== ZEAMMB73_Zm00001d028102 (Outer mitochondrial membrane protein porin) in Zea mays ==

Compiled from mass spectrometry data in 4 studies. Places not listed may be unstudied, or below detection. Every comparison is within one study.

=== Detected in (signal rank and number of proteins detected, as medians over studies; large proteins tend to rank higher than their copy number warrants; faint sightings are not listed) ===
• root (Zea mays with Herbaspirillum seropedicae) | rank 140 of 1000 (1 study)
• root | rank 330 of 1600 (2 studies, 250 to 400)
• leaf | rank 890 of 1600 (2 studies, 780 to 990)